Lipid composition of mouse KrasG12D; Trp53-null pancreatic cancer cells grown in arginine-supplemented tumour interstitial fluid medium [1-235 of 706]

Mouse pancreatic ductal adenocarcinoma cells with mutant Kras and deleted Trp53 were cultured for 24 h in TIFM, a medium that mimics pancreatic tumour interstitial fluid, with arginine added back to the level in RPMI-1640 (1.149 mM) and with lipid-replete serum. Arginine is scarce in pancreatic tumours, and the study proposes that this scarcity suppresses SREBP1-driven synthesis of saturated and monounsaturated fatty acids. Whole-cell lipid extracts were analysed by reversed-phase LC-MS in positive ion mode.

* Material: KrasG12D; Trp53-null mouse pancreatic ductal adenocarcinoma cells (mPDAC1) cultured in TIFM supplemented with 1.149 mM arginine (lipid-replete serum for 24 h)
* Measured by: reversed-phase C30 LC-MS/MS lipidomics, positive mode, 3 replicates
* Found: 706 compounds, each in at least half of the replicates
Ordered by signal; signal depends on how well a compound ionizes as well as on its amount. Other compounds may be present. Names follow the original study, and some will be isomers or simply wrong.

1. PC 18:1_16:0
2. PC 32:0
3. PC 18:1_18:1
4. PC 14:0_16:0
5. PC 16:0_18:0
6. PC 18:1_18:0
7. SM 34:1;O2
8. PC 20:4_18:1
9. PC 38:5
10. PC 18:2_16:0
11. PC 16:1_18:1
12. PE 18:0_20:4
13. PC 36:3
14. PC 18:2_18:1
15. PE P-16:0/22:5
16. PC 18:1_20:1
17. SM 42:2;O2
18. PC 22:6_16:0
19. PC 22:5_18:0
20. PE P-16:0/20:4
21. PE 36:1
22. PE 36:2
23. PC 16:0_16:1
24. PC 16:0_22:6
25. PE 34:1
26. PC 36:4
27. TG 16:0_16:0_18:1
28. HexCer 18:1;O2/16:0
29. TG 16:0_18:1_18:1
30. PC 40:5
31. PC O-34:1
32. CE 20:4
33. PC O-16:1/18:0
34. PC 40:6
35. SM 42:3;O2
36. PE P-16:0/22:6
37. CE 18:1
38. PE 18:1_20:4
39. CE 18:2
40. SM 34:0;O2
41. TG 14:1_20:4_22:1
42. CE 22:6
43. TG 12:0_18:0_22:1
44. PC O-32:0
45. SM 36:1;O2
46. TG 16:0_18:1_20:1
47. HexCer 18:1;O2/24:0
48. PA O-18:2_18:1
49. PE P-18:0_16:1
50. HexCer 18:1;O2/22:0
51. PC 34:2
52. PC 38:4
53. PE 40:7
54. PC 20:4_18:0
55. PE P-16:0_22:4
56. PE 20:4_16:0
57. PE P-14:0/22:5
58. PC 33:2
59. PC 35:1
60. TG 18:1_18:3_20:1
61. PE-Cer 18:1;O2/19:0
62. PC O-36:5
63. PC O-36:4
64. TG 14:0_16:0_18:1
65. SM 34:2;O2
66. PC O-38:5
67. PC O-35:5
68. PE P-18:0_20:4
69. PC 36:0
70. TG 18:1_18:1_18:1
71. Cer 18:1;O2/24:1
72. TG 14:0_16:0_18:0
73. PE 38:3
74. LPE 20:4
75. HexCer 18:1;O2/24:1
76. TG 12:0_18:1_26:4
77. PC 38:3
78. SM 33:1;O2
79. TG 20:4_38:4
80. PE O-38:5
81. PC O-18:4/18:1 [detected in 2 of 3]
82. Cer 18:1;O2/22:0
83. TG 12:1_18:1_22:0
84. PC 34:3
85. PE P-18:0_22:5
86. TG 16:0_18:0_20:1
87. TG 16:0_16:0_18:0
88. TG 18:1_18:2_22:5
89. PC 32:2
90. PC 30:1
91. TG 16:0_18:2_20:4
92. PE 40:6
93. PE P-18:0_22:6
94. PC 14:0_14:0
95. PC O-32:1
96. TG 16:1_18:0_18:3
97. PC 31:0
98. TG 18:1_20:1_22:5
99. MG 15:1
100. PE 34:2
101. PC 33:3
102. PC 42:8
103. PC 38:1
104. TG 14:1_20:0_20:3
105. TG 16:0_18:0_20:4
106. CE 20:3
107. PE 36:3
108. TG 18:1_18:3_22:5
109. TG 18:0_18:1_18:2
110. PE P-18:1/18:1
111. CE 16:1
112. TG 18:0_18:1_20:4
113. PE P-18:1/18:2
114. TG 18:0_18:1_18:3
115. Coenzyme Q9
116. PC 16:1_16:1
117. PE P-18:1_22:4
118. SM 32:1;O2
119. SM 38:1;O2
120. PC 33:0
121. TG 14:0_16:1_18:1
122. PE P-14:0_20:4
123. TG 18:0_18:1_20:1
124. PC O-40:6
125. TG 7:0_20:3_29:1
126. PE 40:5
127. CE 22:5
128. PC O-32:2
129. PC 34:4
130. PC 20:4_17:0
131. TG 16:1_22:4_22:5
132. PC 32:1
133. PC 37:2
134. SM 41:1;O2
135. PC O-38:6
136. TG 16:1_16:1_18:1
137. HexCer 36:4;O2
138. MG P-15:2
139. SM 41:2;O2
140. TG 16:0_16:0_17:1
141. PE 32:1
142. LPE 22:6
143. LPE 22:5
144. SM 18:1;O2/24:1
145. TG 18:0_22:4_22:5
146. PC 33:1
147. TG 18:1_20:3_22:5
148. PE 35:1
149. SM 36:2;O2
150. PC 40:2
151. TG 14:0_18:0_20:3
152. PC O-14:1/16:0
153. TG 18:0_18:0_22:5
154. TG 18:0_18:0_20:3
155. PE 18:1_20:5
156. TG 16:0_17:1_18:1
157. TG 14:0_18:1_24:3
158. TG 14:0_16:0_16:0
159. Cer 18:2;O2/24:1
160. TG 18:0_34:1
161. PE O-40:5
162. PE 18:0_20:5
163. LPC 28:0
164. PE P-18:0/18:1
165. PE P-16:0_18:2
166. SM 18:1;O2/24:3
167. TG 13:1_18:1_23:2
168. PE P-18:0_22:4
169. SM 18:1;O2/16:0
170. TG 18:1_18:3_20:4
171. TG 16:3_18:0_20:0
172. TG 14:1_20:4_21:1
173. PC 42:9
174. LPC 18:1
175. Cer 18:2;O2/24:0
176. TG 14:1_44:7
177. Cer 18:0;O2/16:0
178. TG 16:0_18:0_18:0
179. PC O-36:2
180. TG 18:1_18:3_22:1
181. CE 18:3
182. PE 37:4
183. SM 18:1;O2/18:3
184. PC O-34:0
185. PC 39:5
186. PE P-16:0/20:5
187. PC 35:2
188. PE 38:2
189. PC O-36:3
190. PC 20:4_19:0
191. TG 16:1_22:5_24:6
192. PE P-16:0/20:3
193. PC 42:5
194. PE 18:0_20:3
195. TG 16:0_18:0_22:6
196. CE 22:4
197. PC 35:0
198. PC O-18:3/18:0
199. PC O-40:7
200. LPC O-16:2
201. PE O-40:6
202. TG 16:2_22:3_22:5
203. PE O-18:2_20:2
204. LPE 22:4
205. TG 14:0_17:1_18:1
206. Cer 18:2;O2/16:0
207. LPE 18:1
208. PC 40:3
209. PC O-38:4
210. PE 35:2
211. TG 18:1_22:4_22:5
212. PC O-34:4
213. PE P-15:0_20:4
214. Cer 18:1;O2/18:0
215. SM 18:1;O2/18:0
216. PC 37:5
217. TG 18:0_18:0_20:4
218. PC 40:7
219. TG 18:0_34:2
220. Cer 16:1;O2/16:0
221. PC 33:4
222. CE 20:1
223. PE O-38:4
224. TG 18:2_20:3_20:4
225. TG O-10:0_16:0_24:1
226. SM 39:1;O2
227. CE 16:0
228. SM 38:2;O2
229. Coenzyme Q10
230. PE 19:1_20:4
231. PC 44:8
232. PE P-17:1/20:4
233. HexCer 38:1;O2
234. SM 40:3;O2
235. Cer 18:1;O2/23:0

Phosphatidylcholines dominate, led by the palmitate/oleate species, followed by fully saturated PC 32:0, dioleoyl PC and saturated PC 14:0_16:0. Sphingomyelin 34:1, arachidonate- and docosapentaenoate-containing ethanolamine plasmalogens, cholesteryl esters and palmitate/oleate triglycerides fill out the upper ranks. Because detection was in positive mode, choline-containing lipids are favoured over acidic phospholipids.